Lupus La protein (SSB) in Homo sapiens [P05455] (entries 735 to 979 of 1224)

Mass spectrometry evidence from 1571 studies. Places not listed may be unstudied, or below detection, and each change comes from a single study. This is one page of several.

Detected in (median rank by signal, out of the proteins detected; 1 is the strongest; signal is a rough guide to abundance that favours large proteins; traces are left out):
• olfactory bulb [no. 800 of 3000 (2 studies, 760 to 830)]
• bronchial epithelial cells (Homo sapiens with Severe acute respiratory syndrome coronavirus 2) [no. 1100 of 5400 (1 study)]
• high-grade glioma [no. 860 of 3500 (2 studies, 780 to 930)]
• mural thrombus [no. 610 of 1700 (1 study)]
• jejunal enterocytes [no. 1200 of 6200 (1 study)]
• colorectal adenoma [no. 1100 of 5200 (2 studies, 940 to 1200)]
• blood neutrophils [no. 920 of 3800 (9 studies, middle half 900 to 1100)]
• colon submucosa/wall [no. 810 of 3000 (1 study)]
• NCH82 cells [no. 760 of 2600 (1 study)]
• endometrial stromal cells [no. 540 of 1300 (1 study)]
• testicular peritubular cells [no. 760 of 2600 (2 studies, 630 to 890)]
• alveolar type 2 epithelial cells [no. 770 of 2600 (1 study)]
• RERF-LC-KJ cells [no. 870 of 3300 (1 study)]
• HFF cells infected with parasites (Toxoplasma gondii with Homo sapiens) [no. 970 of 4000 (1 study)]
• circulating osteoprogenitor cells [no. 820 of 2900 (1 study)]
• monocyte-derived dendritic cells [no. 710 of 2100 (1 study)]
• KARPAS-45 cells [no. 900 of 3400 (1 study)]
• heart left ventricle [no. 1300 of 6800 (2 studies, 1100 to 1400)]
• brain [no. 1100 of 4900 (4 studies, 910 to 2000)]
• teratoma [no. 920 of 3400 (1 study)]
• 786-O cells [no. 630 of 1600 (3 studies, 300 to 680)]
• cerebellum [no. 960 of 3700 (4 studies, 430 to 1400)]
• urinary bladder [no. 880 of 3100 (2 studies, 730 to 1000)]
• lung airway cells [no. 610 of 1500 (1 study)]
• ascending colon [no. 760 of 2300 (1 study)]
• MO3.13 cells [no. 700 of 1800 (4 studies, 290 to 830)]
• adrenal gland [no. 1300 of 6300 (3 studies, 880 to 2200)]
• premotor cortex [no. 990 of 3700 (1 study)]
• left atrium [no. 1200 of 5300 (1 study)]
• tonsil [no. 980 of 3600 (2 studies, 850 to 1100)]
• pancreas [no. 990 of 3600 (6 studies, 540 to 1400)]
• glioblastoma stem cells [no. 900 of 2900 (2 studies, 480 to 1300)]
• oral squamous cell carcinoma tissue [no. 690 of 1700 (1 study)]
• primary hepatocytes [no. 1200 of 4900 (3 studies, 980 to 1300)]
• colon goblet cells [no. 1400 of 6800 (1 study)]
• liver [no. 1200 of 4700 (20 studies, middle half 940 to 1500)]
• trophectoderm stem cells [no. 920 of 3000 (1 study)]
• LN-18 cells [no. 800 of 2300 (1 study)]
• visceral adipose tissue [no. 810 of 2300 (3 studies, 540 to 950)]
• subcutaneous adipose tissue [no. 940 of 3100 (4 studies, 580 to 2000)]
• craniopharyngioma [no. 1000 of 3600 (1 study)]
• metastatic tumor [no. 780 of 2100 (1 study)]
• endometrial organoids [no. 560 of 1100 (1 study)]
• adipocytes [no. 1100 of 3700 (2 studies, 340 to 1800)]
• frontal cortex [no. 1000 of 3300 (5 studies, 830 to 1800)]
• outer annulus fibrosus [no. 680 of 1500 (1 study)]
• heart [no. 1000 of 3500 (4 studies, 490 to 2400)]
• sural nerve [no. 540 of 920 (1 study)]
• vertebra bone marrow [no. 1300 of 5400 (1 study)]
• epidermis [no. 840 of 2200 (2 studies, 500 to 1200)]
• lymph node perfusate [no. 680 of 1500 (1 study)]
• melanoma tumor [no. 930 of 2700 (1 study)]
• thoracic aorta [no. 1500 of 6800 (1 study)]
• cerebral cortex [no. 1300 of 5500 (4 studies, 1100 to 2300)]
• pancreatic stroma [no. 1300 of 5300 (1 study)]
• carotid artery [no. 840 of 2200 (1 study)]
• Huh7 cells (Homo sapiens with Dengue virus) [no. 770 of 1800 (1 study)]
• hepatocyte spheroids [no. 1000 of 3200 (3 studies, 910 to 1200)]
• sonicate fluid [no. 790 of 1900 (2 studies, 580 to 1000)]
• aortic valve [no. 1100 of 3800 (1 study)]
• induced hepatocytes [no. 1400 of 5900 (1 study)]
• gingival crevicular fluid [no. 550 of 880 (1 study)]
• liver microtissues [no. 670 of 1300 (1 study)]
• intestinal organoid monolayers (Homo sapiens with microbial community) [no. 1500 of 6300 (1 study)]
• amniotic fluid cells [no. 990 of 2700 (1 study)]
• tear fluid [no. 1000 of 3000 (5 studies, 810 to 1700)]
• pelvis bone marrow [no. 1400 of 5500 (1 study)]
• gingival fibroblasts (Homo sapiens with Human alphaherpesvirus 1) [no. 1400 of 5200 (1 study)]
• bile duct [no. 1000 of 2800 (2 studies, 500 to 1600)]
• HK-2 cells [no. 1400 of 4600 (2 studies, 820 to 1900)]
• pancreatic tumor stroma [no. 880 of 1900 (1 study)]
• skull bone marrow [no. 1300 of 4300 (1 study)]
• bronchoalveolar lavage fluid [no. 880 of 1900 (4 studies, 330 to 2500)]
• small airway [no. 1000 of 2600 (1 study)]
• skull [no. 1300 of 4200 (2 studies, 980 to 1700)]
• nasal secretions [no. 770 of 1400 (1 study)]
• left ventricle [no. 1500 of 5000 (5 studies, 840 to 1700)]
• gingiva [no. 790 of 1400 (1 study)]
• brainstem [no. 1300 of 4000 (1 study)]
• trigeminal ganglion [no. 1000 of 2300 (1 study)]
• femoral artery [no. 1300 of 3600 (1 study)]
• hepatocytes [no. 1300 of 3500 (7 studies, 1000 to 1600)]
• muscle-tendon tissue [no. 1200 of 3000 (1 study)]
• rectal cancer [no. 1400 of 4000 (1 study)]
• cerebellar cortex [no. 860 of 1500 (1 study)]
• right ventricle myocardium [no. 1100 of 2600 (1 study)]
• middle temporal gyrus [no. 1300 of 3200 (1 study)]
• sensorimotor cortex [no. 1300 of 3200 (1 study)]
• intestine [no. 1100 of 2200 (1 study)]
• stratum corneum [no. 1400 of 3500 (1 study)]
• menstrual blood-derived mesenchymal stem cells [no. 850 of 1300 (1 study)]
• white matter [no. 1500 of 3600 (3 studies, 950 to 1900)]
• PEO1 cells [no. 1900 of 6300 (1 study)]
• hippocampus [no. 1600 of 4200 (3 studies, 1400 to 2400)]
• gingival crevicular fluid (Homo sapiens with microbial community) [no. 1200 of 2500 (1 study)]
• QBI-293 cells [no. 2100 of 7000 (1 study)]
• decidua [no. 1100 of 1900 (1 study)]
• amygdala [no. 1100 of 1700 (1 study)]
• right atrial appendage [no. 1700 of 3900 (1 study)]
• left ventricle myocardium [no. 1400 of 2700 (1 study)]
• macrophages [no. 1600 of 3600 (2 studies, 1200 to 2000)]
• meninges [no. 1400 of 2800 (2 studies, 1100 to 1700)]
• medulla oblongata [no. 1500 of 2900 (1 study)]
• skeletal muscle [no. 1400 of 2800 (10 studies, middle half 1100 to 1600)]
• intracellular in epithelial cells (Pseudomonas aeruginosa with Homo sapiens) [no. 1800 of 4200 (1 study)]
• esophageal epithelium [no. 1400 of 2500 (1 study)]
• bile [no. 1200 of 2000 (2 studies, 1100 to 1300)]
• temporal artery [no. 1800 of 4200 (1 study)]
• anus [no. 1400 of 2600 (1 study)]
• seminal vesicle [no. 1200 of 1800 (1 study)]
• occipital artery [no. 1900 of 4200 (1 study)]
• 2-cell embryo [no. 2300 of 6100 (1 study)]
• soleus muscle [no. 2000 of 4700 (2 studies, 1300 to 2700)]
• myocardium [no. 1600 of 2800 (1 study)]
• CHP-212 cells [no. 1300 of 1900 (1 study)]
• epithelium overlying fibroblastic foci [no. 1500 of 2500 (1 study)]
• interventricular septum [no. 2300 of 5400 (1 study)]
• Purkinje cells [no. 1800 of 3400 (1 study)]
• entorhinal cortex [no. 2300 of 4800 (1 study)]
• kidney tubules [no. 2400 of 5000 (1 study)]
• temporal cortex [no. 2400 of 4800 (2 studies, 2200 to 2500)]
• perirhinal cortex [no. 2400 of 4900 (1 study)]
• CA1 region of hippocampus [no. 2500 of 5300 (1 study)]
• germinal vesicle oocytes [no. 2700 of 6000 (1 study)]
• blood platelets [no. 2300 of 4100 (1 study)]
• occipital cortex [no. 2400 of 3800 (1 study)]
• sperm [no. 4000 of 6800 (2 studies, 3400 to 4500)]
• substantia nigra [no. 3600 of 5200 (1 study)]

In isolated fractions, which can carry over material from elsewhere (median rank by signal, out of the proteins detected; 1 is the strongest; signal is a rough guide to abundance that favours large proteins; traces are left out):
• KU812 cells, RNA-binding proteome [no. 17 of 1400 (1 study)]
• K562 cells, NP-40-soluble fraction [no. 38 of 5400 (1 study)]
• MDS-L cells, nucleus [no. 61 of 2400 (1 study)]
• HEK293 cells, cytosol [no. 75 of 2200 (2 studies, 60 to 90)]
• HEK293F cells, cytoplasm [no. 120 of 5700 (1 study)]
• HEK293 cells, soluble fraction [no. 110 of 4300 (1 study)]
• lung cancer cell lines, culture medium [no. 120 of 4100 (1 study)]
• U937 cells, culture medium [no. 86 of 2100 (1 study)]
• naive pluripotent stem cells, chromatin [no. 140 of 5600 (1 study)]
• Huh7 cells, cytoplasm [no. 150 of 5700 (1 study)]
• HEK293F cells, cytosol [no. 110 of 2900 (1 study)]
• colorectal cancer cell lines, culture medium [no. 140 of 4100 (1 study)]
• pancreatic cancer cells, culture medium [no. 85 of 1300 (1 study)]
• MEG-01 cells, secretome [no. 120 of 2300 (1 study)]
• Ewing sarcoma xenograft tumors, plasma membrane (Homo sapiens with Mus musculus) [no. 100 of 1800 (1 study)]
• MIA PaCa-2 cells, soluble fraction [no. 110 of 2000 (1 study)]
• HEK293 cells, culture medium [no. 110 of 1900 (2 studies, 91 to 130)]
• pancreatic ductal adenocarcinoma cells, secretome [no. 140 of 3100 (1 study)]
• NCI-H2081 cells, culture medium [no. 99 of 1400 (1 study)]
• KM12L4a cells, culture medium [no. 140 of 2700 (1 study)]
• brain microvascular endothelial cells, culture medium [no. 120 of 1700 (1 study)]
• fibroblasts, cytosol (Homo sapiens with Murine respirovirus) [no. 220 of 5900 (1 study)]
• HCC4018 cells, culture medium [no. 110 of 1500 (1 study)]
• fibroblasts, cytosol [no. 240 of 6100 (1 study)]
• pancreatic cancer stem cells, culture medium [no. 120 of 1400 (1 study)]
• retina, lysis buffer extract [no. 220 of 4400 (1 study)]
• pancreatic cancer cell lines, nucleus [no. 170 of 2800 (1 study)]
• MDA-MB-231 cells, sheddome supernatant [no. 150 of 2100 (1 study)]
• COLO 205 cells, culture medium [no. 160 of 2200 (1 study)]
• aorta, heparin cation exchange peak [no. 160 of 1900 (1 study)]
• C-33 A cells, cytoplasm [no. 180 of 2300 (1 study)]
• K562 cells, lysosomal insoluble fraction [no. 220 of 3600 (1 study)]
• HCT116 cells, cytoplasm [no. 200 of 3000 (2 studies)]
• Expi293F cells, extracellular vesicles [no. 200 of 2900 (1 study)]
• LS1034 cells, culture medium [no. 290 of 5700 (1 study)]
• BEAS-2B cells, cytoplasm [no. 240 of 3800 (1 study)]
• HEK293F cells, nucleus [no. 280 of 5100 (1 study)]
• HEK293T cells, microsomes [no. 320 of 6400 (1 study)]
• cancer-associated fibroblasts, culture medium [no. 260 of 4100 (1 study)]
• THP-1 cells, culture medium [no. 180 of 2000 (1 study)]
• OE21 cells, culture medium [no. 140 of 1200 (1 study)]
• BLaER1 cells, chromatin [no. 280 of 4800 (1 study)]
• NCI-H358 cells in decellularized lung scaffold, extracellular matrix extract (Homo sapiens with Rattus norvegicus) [no. 230 of 3000 (1 study)]
• HEK293 cells, nucleoplasm [no. 260 of 3700 (2 studies, 200 to 320)]
• HCT116 cells, nucleoli [no. 130 of 970 (1 study)]
• HUVEC, culture medium [no. 240 of 3100 (1 study)]
• SW480 cells, culture medium [no. 260 of 3700 (2 studies, 260 to 270)]
• brain microvascular endothelial cells, extracellular vesicles [no. 240 of 2900 (1 study)]
• HNSCC cell lines, culture medium [no. 240 of 3000 (1 study)]
• H1975 cells, culture medium [no. 160 of 1200 (1 study)]
• fetal cortex cerebroids, cellular CHAPS-soluble fraction [no. 240 of 2700 (1 study)]
• pancreatic cancer cell lines, culture medium [no. 250 of 2900 (2 studies, 100 to 390)]
• SiHa cells, cytoplasm [no. 220 of 2200 (1 study)]
• LNCaP cells, extracellular vesicles [no. 290 of 3800 (1 study)]
• H522 cells, culture medium [no. 170 of 1300 (1 study)]
• Huh7 cells, culture medium [no. 180 of 1400 (1 study)]
• HD-MB03 cells, nucleus [no. 230 of 2200 (1 study)]
• fibroblasts, nucleus [no. 410 of 6600 (1 study)]
• HL-60 cells, nucleus [no. 180 of 1300 (1 study)]
• K562 cells, lysosomes [no. 310 of 3700 (1 study)]
• neuroblastoma tumoroids, culture medium [no. 180 of 1200 (1 study)]
• iPSC-derived cortical neurons, insoluble fraction [no. 290 of 3200 (1 study)]
• SU-DHL-5 cells, chromatin [no. 300 of 3400 (1 study)]
• MDA-MB-231 cells, cytosol [no. 340 of 4200 (1 study)]
• DiFi cells, supermeres [no. 170 of 1100 (2 studies, 150 to 190)]
• KG-1a cells, SMA-resistant membranes [no. 270 of 2700 (1 study)]
• retina, extracellular vesicles [no. 190 of 1300 (1 study)]
• H1703 cells, culture medium [no. 180 of 1100 (1 study)]
• retina, RIPA buffer extract [no. 370 of 4600 (1 study)]
• THP-1 macrophages, culture medium [no. 190 of 1200 (3 studies, 160 to 320)]
• glioblastoma cells, culture medium [no. 270 of 2300 (2 studies, 180 to 360)]
• fibroblasts, ribosomes [no. 110 of 400 (1 study)]
• HEK293 cells, chromatin [no. 380 of 4500 (1 study)]
• HepG2 cells, culture medium [no. 190 of 1100 (1 study)]
• HEK293T cells, FUS droplets [no. 280 of 2400 (1 study)]
• MIA PaCa-2 cells, culture medium [no. 290 of 2600 (2 studies, 180 to 410)]
• SK-OV-3 cells, extracellular vesicles [no. 200 of 1200 (1 study)]
• fibroblasts, nucleus (Homo sapiens with Murine respirovirus) [no. 480 of 6600 (1 study)]
• HBEC34-KT cells, culture medium [no. 220 of 1400 (1 study)]
• RKO cells, culture medium [no. 280 of 2200 (1 study)]
• NCI-H358 tumoroids, extracellular matrix extract [no. 300 of 2500 (1 study)]
• kidney organoids, cellular fraction [no. 390 of 4100 (1 study)]
• U2OS cells, nucleus [no. 340 of 3100 (1 study)]
• iPSC-derived astrocytes, culture medium [no. 350 of 3100 (1 study)]
• SUIT-2 cells, culture medium [no. 280 of 1900 (1 study)]
• HT-29 cells, culture medium [no. 300 of 2200 (1 study)]
• OMM2.5 cells, extracellular vesicles [no. 260 of 1600 (1 study)]
• MCF7 cells, cytosol [no. 190 of 810 (1 study)]
• A549 cells, culture medium [no. 360 of 2900 (2 studies, 300 to 410)]
• breast cancer cell lines, culture medium [no. 260 of 1500 (1 study)]
• umbilical vein endothelial cells, mitochondria [no. 370 of 2900 (1 study)]
• umbilical vein endothelial cells, mitochondria (Homo sapiens with Acinetobacter baumannii) [no. 350 of 2600 (1 study)]
• MHCC97L cells, extracellular vesicles [no. 270 of 1500 (1 study)]
• Caco-2 cells, culture medium [no. 320 of 2100 (2 studies, 290 to 350)]
• 1411H cells, culture medium [no. 220 of 990 (1 study)]
• bronchoalveolar lavage fluid, depleted of abundant proteins [no. 290 of 1700 (1 study)]
• HCT116 cells, culture medium [no. 350 of 2400 (2 studies, 310 to 390)]
• engineered vascular tissue, soluble extract [no. 640 of 8100 (1 study)]
• pancreatic cancer cell lines, cell surface [no. 430 of 3600 (1 study)]
• Man-13 embryonic stem cells, culture medium [no. 350 of 2300 (1 study)]
• K562 cells, extracellular vesicles [no. 300 of 1700 (2 studies, 180 to 430)]
• RPE1 cells, DNA-protein cross-links [no. 340 of 2200 (1 study)]
• HEK293T cells, gel filtration complex fractions [no. 290 of 1500 (1 study)]
• fetal cortex cerebroids, soluble ECM fraction [no. 390 of 2800 (1 study)]
• MDA-MB-231 cells, culture medium [no. 400 of 2700 (3 studies, 340 to 400)]
• HS-5 cells, culture medium [no. 340 of 1900 (1 study)]
• stomach, ultrafiltrate below 10 kDa [no. 320 of 1700 (1 study)]
• PANC-1 cells, culture medium [no. 370 of 2200 (2 studies, 300 to 450)]
• 3D bone model, culture medium [no. 380 of 2300 (1 study)]
• JEG-3 cells, extracellular vesicles (Homo sapiens with Zika virus) [no. 320 of 1600 (1 study)]
• BEAS-2B cells, nucleus [no. 480 of 3600 (1 study)]
• bronchial epithelial cells, mucus [no. 510 of 4000 (1 study)]
• HEK293T cells, REEP5-positive ER membrane vesicles [no. 500 of 3700 (1 study)]
• SW1573 cells, culture medium [no. 260 of 970 (1 study)]
• nasal epithelial cells, mucus [no. 520 of 4000 (1 study)]
• brain microvessels, microvessels [no. 340 of 1600 (1 study)]
• HEK293T cells, culture medium [no. 330 of 1600 (1 study)]